== PP_3636, Sulfonate ABC transporter, periplasmic sulfonate-binding protein, putative in Pseudomonas putida ==

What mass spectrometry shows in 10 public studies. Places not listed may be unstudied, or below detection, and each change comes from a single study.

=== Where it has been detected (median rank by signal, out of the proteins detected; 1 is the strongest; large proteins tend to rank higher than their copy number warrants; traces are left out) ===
  cultured cells	#1100 of 2100 (10 studies, middle half 1000 to 1200)

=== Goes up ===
  Pseudomonas putida KT2440 cells in early exponential growth | 30 mM NaF vs no NaF in PP_3125 deletion | 2.3× (n=3)
  Pseudomonas putida KT2440 cells in early exponential growth | 0.2 mM NaF vs no NaF in crcB deletion | 2.2× (n=3)

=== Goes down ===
  engineered Pseudomonas putida KT2440 strain 2162 cells | gacA deletion vs parent strain | 2.9× (n=4)
  engineered Pseudomonas putida KT2440 strain grown in M9 minimal medium | L-malate added to D-alanine vs D-alanine alone | quantified only in alanine (n=3)
  Pseudomonas putida KT2440 engineered strain 2595 | 24 h vs 8 h in deepwell plates | 3.2× (n=3)
  Pseudomonas putida KT2440 engineered strain 2595 | 48 h vs 8 h in deepwell plates | 4.7× (n=3)